Sugars and organic acids in fasting human plasma at baseline, enhanced physical activity arm (HILIC LC-MS)

This sample is baseline fasting plasma from late middle-aged adults with familial and genetic risk of Alzheimer's disease who were about to begin supervised treadmill training three times a week. Very polar compounds were separated by hydrophilic interaction chromatography and detected by tandem mass spectrometry in negative-ion mode. This method suits sugars, sugar acids and small organic acids.

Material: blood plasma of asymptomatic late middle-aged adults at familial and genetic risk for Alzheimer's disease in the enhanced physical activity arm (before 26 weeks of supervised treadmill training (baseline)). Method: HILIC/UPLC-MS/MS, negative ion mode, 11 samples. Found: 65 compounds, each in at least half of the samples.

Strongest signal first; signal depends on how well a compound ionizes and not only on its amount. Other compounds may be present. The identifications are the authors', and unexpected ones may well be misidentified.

rank,compound,seen in
1,Glucose,11/11
2,Lactic acid,11/11
3,Threonic acid,11/11
4,2-Hydroxybutyric acid or 2-Hydroxyisobutyric acid,11/11
5,3-Hydroxybutyric acid,11/11
6,Erythronic acid (tentative),11/11
7,2-Oxoglutaric acid,11/11
8,2-Hydroxyisovaleric acid,11/11
9,Pyruvic acid,11/11
10,Mannose,11/11
11,Glyceric acid,11/11
12,N-Acetylalanine,11/11
13,myo-Inositol,11/11
14,3-Hydroxyisobutyric acid,11/11
15,Ethylmalonic acid,11/11
16,Quinic acid,11/11
17,N-Acetylserine,11/11
18,Fructose,11/11
19,Gluconic acid,11/11
20,N-Acetylthreonine,11/11
21,Ribulonic acid or Xylulonic acid (tentative),11/11
22,Arabonic acid or Xylonic acid,11/11
23,Xanthine,11/11
24,Salicylic acid,10/11
25,Allantoin,11/11
26,2-Keto-3-deoxygluconic acid,11/11
27,alpha-Ketoglutaramate (tentative),11/11
28,2-Oxobutyric acid,11/11
29,Succinic acid,11/11
30,Ribonic acid,11/11
31,Gulonic acid (tentative),10/11
32,Fumaric acid,11/11
33,Mannitol or Sorbitol,11/11
34,Arabitol or Xylitol,11/11
35,3-Hydroxy-3-methylglutaric acid,11/11
36,Methylmalonic acid,9/11
37,Perfluorooctanesulfonic acid,11/11
38,Erythritol,11/11
39,5-Acetylamino-6-amino-3-methyluracil,10/11
40,Orotic acid,11/11
41,Galactonic acid,8/11
42,Glucuronic acid,11/11
43,Guanidoacetic acid,11/11
44,5-Acetylamino-6-formylamino-3-methyluracil,9/11
45,Maleic acid,11/11
46,FA 7:1;DC (tentative),10/11
47,Arabinose,10/11
48,PG 18:0/18:1,10/11
49,Methylsuccinic acid,11/11
50,3-Methylglutaconic acid,11/11
51,"2,3-Dihydroxyisovaleric acid",10/11
52,Dihydroorotic acid,11/11
53,Succinimide,11/11
54,Glutaric acid,10/11
55,N-Formylanthranilic acid,11/11
56,Xylose,9/11
57,4-Hydroxy-2-oxoglutaric acid,10/11
58,Gentisic acid,8/11
59,Ribitol,11/11
60,Isocitric lactone,11/11
61,Hydantoin-5-propionic acid,10/11
62,allo-Threonine,8/11
63,Azelaic acid,6/11
64,Dihydrocaffeic acid sulfate,6/11
65,N-Acetylglutamine,8/11

Glucose and lactate stand well above everything else, followed by threonic acid, 2-hydroxybutyrate and the ketone body 3-hydroxybutyrate. Several citric acid cycle intermediates are detected, including 2-oxoglutarate, succinate and fumarate, as is the environmental contaminant perfluorooctanesulfonic acid.